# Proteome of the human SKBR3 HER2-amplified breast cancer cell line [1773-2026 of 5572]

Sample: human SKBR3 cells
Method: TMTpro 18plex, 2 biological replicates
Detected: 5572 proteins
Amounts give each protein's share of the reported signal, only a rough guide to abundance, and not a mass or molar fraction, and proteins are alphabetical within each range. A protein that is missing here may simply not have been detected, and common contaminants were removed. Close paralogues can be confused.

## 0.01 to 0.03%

AARS2
ABCB6
ABCF3
AGO2
AK1
ALDH1L2
ALG1
ANAPC1
ANKRD28
AP1M1
AP1S1
APOOL
ARF3
ARFGAP1
ARL1
ASAH1
ASPH
ASPSCR1
ATAD1
ATP5MG
ATP6V0D1
ATRX
ATXN2L
BAK1
BCLAF1
BROX
BUD31
C2CD5
CALM3
CAP2
CASKIN2
CASP8
CC2D1A
CCDC22
CDC73
CDKN2AIP
CELF1
CENPB
CERT1
CHD1L
CNOT8
COLGALT1
COPS6
CPPED1
CRABP2
CRIP2
CTCF
CTDSPL2
CTTN
CWF19L1
DDX31
DDX49
DDX51
DHRS1
DHRS4
DHRS7
DHX35
DLG1
DLGAP4
DNAAF10
DNAJC19
DOCK5
DYNC1I2
ECI2
EML4
ERGIC1
ESPL1
EXOC6B
FANCD2
FKBP10
FUCA2
FYTTD1
GALK1
GATAD2A
GCLC
GIPC1
GLB1
GLE1
GM2A
GMPPA
GNPNAT1
GOLM1
GPATCH4
GSTZ1
GTF2H4
GYG1
HMCES
HMGB3
HNRNPA0
HSPA13
HSPBP1
IPO11
ISOC1
ITCH
KPNA4
LAMB1
LARP4B
MAGT1
MAP2K1
MAP3K4
MAP3K7
MED17
MED24
MGA
MON1B
MRPL2
MRPL3
MRPL38
MRPL44
MRPL48
MRPS33
MRPS34
MT-CO2
MTA1
MUL1
MYG1
MYO19
MYO5A
NAE1
NCLN
NDUFS3
NECAP1
NELFCD
NMRAL1
NSUN5
NUDCD1
NUDT1
OGFR
OSTF1
OXSM
PAPSS2
PATL1
PBDC1
PBK
PCNP
PDCD10
PDK3
PEX11B
PFDN6
PIGS
PITPNA
PMPCB
POLA1
PPIL4
PRPS1
PRRC2A
PSMA2
PSMA3
PSMA5
PSMF1
PSMG2
PSPC1
QKI
QRICH1
RAB11FIP1
RAB1A
RACGAP1
RANBP3
RBM10
RBM15
RBM17
RCOR1
RDH13
REPIN1
RFC2
RHOT2
RNF114
RNF20
RP2
RPL22
RPL35
RPL37
RSU1
RXRA
S100A13
SCFD2
SDC1
SEC13
SEC23IP
SEC24B
SEPHS1
SLFN5
SMARCE1
SMC5
SMG1
SNRNP70
SNRPD3
SNX6
SOD2
SPTLC2
SRGAP2
SRP14
SRRM1
STAG1
STIM1
STOM
SWAP70
SYAP1
TACC1
TAPBP
TARS2
TAX1BP1
TBC1D5
TCAF1
TFAP2A
TFB2M
THOP1
TIPRL
TM9SF3
TMEM161A
TMEM165
TMTC3
TOMM34
TOR1AIP1
TP53
TP53BP1
TPD52L2
TRA2B
TRMT5
TSC2
TSEN34
TSN
TUBB6
TXLNA
TXNDC17
UBA3
UBA5
UBFD1
UFSP2
USP10
UTP18
VAC14
VAV2
VPS11
VPS13B
VPS16
VPS25
VPS45
VPS52
WASH2P
WDHD1
WDR24
WDR46
WDR55
WIPI2
XAB2
YARS2
ZC3H14
ZC3HC1
ZNF106
ZNF326
ZPR1
ZW10
ZZEF1